**RSL24D1 – Probable ribosome biogenesis protein RLP24, Homo sapiens (entries 1 to 189 of 379)**

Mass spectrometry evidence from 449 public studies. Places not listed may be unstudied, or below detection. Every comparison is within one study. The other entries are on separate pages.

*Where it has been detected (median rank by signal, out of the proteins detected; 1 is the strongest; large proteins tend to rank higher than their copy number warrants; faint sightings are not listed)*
- PEO1 cells [#550 of 6300 (1 study)]
- OV231 cells [#760 of 7200 (1 study)]
- SK-N-BE(2)-C cells [#1100 of 4700 (1 study)]
- OV81.2 cells [#1400 of 7200 (1 study)]
- RCC4 cells [#1300 of 6300 (1 study)]
- imBMEP-A cells [#980 of 3500 (1 study)]
- hematopoietic stem cells [#1100 of 3500 (1 study)]
- BEAS-2B cells [#940 of 2600 (1 study)]
- DAOY cells [#1700 of 7000 (1 study)]
- SUM159PT cells [#1600 of 6400 (3 studies, 1300 to 2300)]
- HT-1080 cells [#1500 of 5000 (5 studies, 1400 to 5000)]
- IMR-90 cells [#1900 of 7500 (1 study)]
- LS174T cells [#1700 of 6000 (1 study)]
- SW620 cells [#2000 of 6500 (3 studies, 1800 to 2000)]
- A431 cells [#2200 of 7900 (3 studies, 2100 to 3500)]
- LUHMES cells [#1700 of 4700 (2 studies, 690 to 2700)]
- H460 cells [#1700 of 4800 (2 studies, 1600 to 1900)]
- glioma stem cells [#2200 of 7000 (1 study)]
- Flp-In 293 cells [#2300 of 7700 (1 study)]
- SK-BR-3 cells [#1800 of 4500 (2 studies, 1500 to 2100)]
- T-REx-293 cells [#2600 of 8900 (1 study)]
- hESC-derived organoids [#2300 of 7200 (1 study)]
- MD55A3 cells [#2400 of 7700 (1 study)]
- OCI-AML2 cells [#1500 of 2700 (1 study)]
- SK-MEL-147 cells [#2500 of 8000 (1 study)]
- DLD-1 cells [#2300 of 6600 (5 studies, 1500 to 3800)]
- HEK293 cells [#2400 of 7100 (24 studies, middle half 2000 to 3600)]
- NCI-H2030 cells [#2200 of 5600 (2 studies, 1900 to 2500)]
- MM.1S cells [#2300 of 6100 (6 studies, 1500 to 5400)]
- EGI-1 cells [#2200 of 5800 (1 study)]
- BE(2)-C cells [#2100 of 5400 (2 studies, 2000 to 2300)]
- pancreatic cancer cells [#2300 of 5900 (2 studies, 1800 to 2700)]
- Huh7 cells (Homo sapiens with Severe acute respiratory syndrome coronavirus 2) [#2600 of 7600 (1 study)]
- K562 cells [#2500 of 7000 (14 studies, middle half 1700 to 3500)]
- cultured cancer cells [#2800 of 8300 (1 study)]
- NCI-H292 cells [#2300 of 6000 (1 study)]
- Huh7 cells [#2600 of 7500 (8 studies, middle half 2100 to 3100)]
- BLM cells [#2700 of 7700 (1 study)]
- OCI-AML3 cells [#1800 of 3500 (2 studies, 1600 to 2000)]
- MelJuSo cells [#2500 of 6700 (1 study)]
- neural progenitor cells [#2600 of 7300 (3 studies, 1500 to 3900)]
- MEG-01 cells [#2600 of 7300 (2 studies, 2100 to 3200)]
- 293T cells [#2700 of 7600 (1 study)]
- HMC3 cells [#2800 of 8100 (2 studies, 1600 to 4000)]
- 293T cells (Homo sapiens with Severe acute respiratory syndrome coronavirus 2) [#2700 of 7600 (1 study)]
- MO3.13 cells [#1800 of 3100 (1 study)]
- iPSC-derived midbrain progenitor cells [#2600 of 6700 (1 study)]
- HCT116 cells [#2400 of 5900 (16 studies, middle half 2000 to 3100)]
- HaCaT cells (Homo sapiens with Human alphaherpesvirus 1) [#2400 of 5800 (1 study)]
- MIA PaCa-2 cells [#2400 of 5600 (8 studies, middle half 2000 to 2800)]
- AMO-1 cells [#2000 of 3900 (2 studies, 980 to 3000)]
- mesenchymal stem cells [#2700 of 7200 (2 studies, 2000 to 3500)]
- stem cell-derived cerebral organoids [#2400 of 5600 (1 study)]
- NCI-H23 cells [#2500 of 6100 (2 studies, 2300 to 2800)]
- Caki-1 cells [#1900 of 3400 (1 study)]
- liver sinusoidal endothelial cells [#2700 of 6800 (1 study)]
- OVCAR-3 cells [#3100 of 8700 (2 studies, 1200 to 5000)]
- SK-MEL-239 cells [#2300 of 4700 (1 study)]
- UM-UC-3 cells [#2400 of 5200 (1 study)]
- A375R cells [#2500 of 5600 (1 study)]
- embryonic stem cells [#3000 of 8100 (4 studies, 2300 to 5800)]
- 1321N1 cells [#3500 of 11000 (1 study)]
- trophectoderm-like cells [#3100 of 8600 (1 study)]
- LNCaP cells [#2700 of 6300 (4 studies, 2400 to 3800)]
- A549 cells (Homo sapiens with Severe acute respiratory syndrome coronavirus 2) [#2700 of 6000 (2 studies, 2200 to 3100)]
- EA.hy926 cells [#3000 of 7900 (2 studies, 2500 to 3600)]
- HEK293T cells [#2900 of 7100 (19 studies, middle half 2400 to 3700)]
- HEK293 Flp-In cells [#3200 of 8400 (1 study)]
- skin fibroblasts [#3000 of 7300 (2 studies, 2900 to 3000)]
- HepG2 cells [#3000 of 7200 (15 studies, middle half 2300 to 3300)]
- H9 embryonic stem cells [#2400 of 4600 (1 study)]
- pluripotent stem cells [#2700 of 5600 (1 study)]
- MCF7 cells [#2900 of 6800 (12 studies, middle half 2500 to 3600)]
- SW480 cells [#3000 of 7200 (4 studies, 2100 to 5900)]
- Kasumi-1 cells [#2000 of 3000 (1 study)]
- colon cancer cells [#2800 of 6100 (1 study)]
- QBI-293 cells [#3000 of 7000 (1 study)]
- monocyte-derived macrophages [#2900 of 6300 (2 studies, 2600 to 3200)]
- induced pluripotent stem cells [#3200 of 7800 (9 studies, middle half 2500 to 3700)]
- cancer cell lines [#3100 of 6900 (2 studies, 2800 to 3400)]
- HaCaT cells [#3100 of 7100 (4 studies, 1400 to 5800)]
- RKO cells [#3000 of 6500 (6 studies, 2300 to 4700)]
- LS180 cells [#3900 of 11000 (1 study)]
- iPSC-derived endothelial cells [#3000 of 6700 (1 study)]
- A375 cells [#2900 of 6000 (10 studies, middle half 2400 to 3500)]
- HAP1 cells [#3100 of 7100 (10 studies, middle half 2800 to 4000)]
- 22Rv1 cells [#3000 of 6600 (2 studies, 3000 to 3100)]
- MDA-MB-231 cells [#2800 of 5700 (15 studies, middle half 1900 to 3600)]
- KM12 cells [#3100 of 6700 (1 study)]
- U1 cells (Homo sapiens with Human immunodeficiency virus 1) [#3000 of 6400 (1 study)]
- colon organoids [#3300 of 7500 (1 study)]
- MCF10A cells [#3200 of 7200 (5 studies, 2600 to 5500)]
- BeWo b30 cells [#2400 of 4000 (1 study)]
- Calu-3 cells [#3300 of 7400 (2 studies, 2700 to 4000)]
- MRC-5 cells [#2300 of 3500 (1 study)]
- RD cells [#3400 of 7700 (2 studies, 2900 to 3900)]
- double-positive cells [#2900 of 5800 (1 study)]
- OVCAR-8 cells [#3000 of 6000 (1 study)]
- Jurkat cells [#3300 of 7100 (8 studies, middle half 3000 to 3900)]
- A549 cells (Homo sapiens with Influenza A virus) [#3200 of 6800 (2 studies, 3100 to 3300)]
- A549-ACE2 cells (Homo sapiens with Severe acute respiratory syndrome coronavirus 2) [#3000 of 5700 (2 studies, 2800 to 3200)]
- PSN1 cells [#3700 of 8900 (1 study)]
- SNU-387 cells [#3100 of 6300 (2 studies, 3000 to 3200)]
- prostate cancer cells [#3600 of 8400 (2 studies)]
- peripheral blood AML blasts [#3000 of 5500 (1 study)]
- A549-ACE2 cells [#3000 of 5700 (2 studies, 2700 to 3400)]
- THP-1 cells [#3200 of 6300 (4 studies, 2400 to 4300)]
- WM239A cells [#3400 of 7200 (1 study)]
- HPNE cells [#2800 of 4900 (1 study)]
- hepatic stellate cells [#3300 of 6400 (1 study)]
- A549 cells [#3300 of 6700 (18 studies, middle half 2700 to 3700)]
- Panc-1 cells [#3500 of 7200 (4 studies, 2000 to 4700)]
- naive pluripotent stem cells [#2700 of 4300 (1 study)]
- C3A cells [#2400 of 3400 (1 study)]
- luminal progenitor cells [#3100 of 5800 (1 study)]
- tumor pericytes [#3100 of 5600 (1 study)]
- SK-MEL-28 cells [#4300 of 11000 (1 study)]
- CD4+ T cells [#3600 of 7700 (2 studies, 2500 to 4700)]
- KMS-34 cells [#2800 of 4700 (1 study)]
- Caco-2 cells [#3200 of 5900 (2 studies, 3100 to 3300)]
- MEL202 R625G-DEG cells [#3700 of 7900 (1 study)]
- HUVEC [#3800 of 8500 (3 studies, 2900 to 5200)]
- SCaBER cells [#3100 of 5400 (1 study)]
- dermal fibroblasts [#3200 of 5900 (3 studies, 2500 to 4800)]
- ChiPS4 cells [#2600 of 3900 (1 study)]
- neurons [#3200 of 5800 (1 study)]
- U-87 MG cells [#3700 of 7900 (2 studies, 2900 to 4600)]
- DU145 cells [#3300 of 6200 (2 studies, 3000 to 3600)]
- Caco-2 cells (Homo sapiens with Severe acute respiratory syndrome coronavirus 2) [#3100 of 5200 (3 studies, 2300 to 3300)]
- U-937 cells [#3300 of 6100 (4 studies, 2900 to 4600)]
- A2780 cells [#3700 of 7600 (2 studies, 3200 to 4200)]
- cultured breast cell line [#3600 of 6900 (1 study)]
- RPMI-8226 cells [#3400 of 6200 (2 studies, 3200 to 3500)]
- SK-MEL-2 cells [#3500 of 6600 (1 study)]
- A549 cells (Homo sapiens with Human adenovirus C serotype 5) [#3200 of 5600 (1 study)]
- T47D cells [#3000 of 4800 (1 study)]
- AGS cells [#3100 of 5300 (3 studies, 3100 to 4000)]
- NCI-H1975 cells [#3800 of 7900 (1 study)]
- NT2-D1 cells [#3100 of 5000 (1 study)]
- SNU-C5 cells (Homo sapiens with Escherichia coli) [#4100 of 9100 (1 study)]
- A549 cells (Homo sapiens with Simian adenovirus Y25 with Severe acute respiratory syndrome coronavirus 2) [#3500 of 6400 (1 study)]
- RPE-1 cells [#2900 of 4600 (1 study)]
- peripheral blood leukemia cells [#3200 of 5500 (1 study)]
- SH-SY5Y cells [#3800 of 7500 (10 studies, middle half 2800 to 4700)]
- U2OS cells [#3600 of 6700 (4 studies, 2500 to 4100)]
- SNU-C5 cells [#3900 of 8000 (1 study)]
- N/TERT keratinocytes [#3000 of 4700 (1 study)]
- OE33 cells [#3300 of 5500 (1 study)]
- SK-N-BE(2) cells (Homo sapiens with Human alphaherpesvirus 3) [#3300 of 5600 (1 study)]
- ERα-CALUX cells [#3100 of 4700 (1 study)]
- Huh7 xenograft tumor (Homo sapiens with Mus musculus) [#3000 of 4400 (1 study)]
- VL-17A cells [#3500 of 6100 (1 study)]
- UT-7 cells [#3500 of 5900 (1 study)]
- LM2 cells [#3800 of 7100 (1 study)]
- keratinocytes [#3000 of 4300 (1 study)]
- NB1 cells [#4200 of 8300 (2 studies, 2800 to 5500)]
- N/TERT-1 keratinocytes [#3800 of 6900 (1 study)]
- gastric cancer cell lines [#4000 of 7500 (1 study)]
- LP-1 cells [#4200 of 8100 (1 study)]
- H441 cells [#4100 of 7700 (2 studies, 3900 to 4200)]
- HT-29 cells [#3900 of 7100 (6 studies, 1100 to 5800)]
- SK-N-BE(2) cells [#3400 of 5600 (1 study)]
- proximal tubular epithelial cells [#3700 of 6400 (1 study)]
- NALM-6 cells [#4200 of 8100 (1 study)]
- primary hepatocytes [#3400 of 5400 (2 studies, 3300 to 3500)]
- enteroids [#3700 of 6300 (1 study)]
- microglia [#4000 of 7200 (1 study)]
- HMy2.C1R cells [#4100 of 7700 (1 study)]
- colorectal cancer organoids [#3700 of 6200 (1 study)]
- Hs 578T cells [#3500 of 5500 (1 study)]
- PLB-985 cells [#3600 of 5900 (1 study)]
- AML cells [#3900 of 6600 (1 study)]
- tumor [#3800 of 6200 (1 study)]
- kidney tubular epithelial cells [#4600 of 9200 (1 study)]
- RC-K8 cells [#4200 of 7800 (1 study)]
- HFFF-TERT fibroblasts (Homo sapiens with human cytomegalovirus) [#4100 of 7300 (1 study)]
- cancer-associated fibroblasts [#3800 of 6400 (1 study)]
- iPSC-derived neurons [#3900 of 6400 (2 studies, 2000 to 5800)]
- embryoid bodies [#4100 of 7200 (1 study)]
- low-grade serous ovarian carcinoma cell lines [#3600 of 5500 (1 study)]
- AsPC-1 cells [#4000 of 6700 (1 study)]
- pericytes (Homo sapiens with Human immunodeficiency virus 1 with Severe acute respiratory syndrome coronavirus 2) [#4000 of 6500 (1 study)]
- BT-474 cells [#4200 of 7300 (2 studies, 3100 to 5300)]
- brain endothelial cells [#4500 of 8500 (1 study)]
- Ramos cells [#4000 of 6600 (3 studies, 1700 to 4000)]
- NCI-H660 cells [#4800 of 9500 (1 study)]
- HL-60 cells [#3700 of 5600 (2 studies, 3400 to 4000)]
- MV4-11 cells [#4300 of 7400 (3 studies, 3900 to 4700)]
- hTERT RPE-1 cells [#4400 of 7800 (2 studies, 4000 to 4800)]